# Candida albicans Glutathione S-transferase omega-like 2 (ECM4) [A0A1D8PS56]

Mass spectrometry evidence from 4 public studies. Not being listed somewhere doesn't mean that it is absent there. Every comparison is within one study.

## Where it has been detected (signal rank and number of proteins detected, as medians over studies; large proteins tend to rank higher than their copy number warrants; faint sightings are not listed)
cultured cells	rank 520 of 3600 (3 studies, 250 to 1400)
bone marrow-derived macrophages (Mus musculus with Candida albicans)	rank 1700 of 9300 (1 study)

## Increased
gid5 deletion vs wild type, in Candida albicans cells: 1.7-fold (n=3)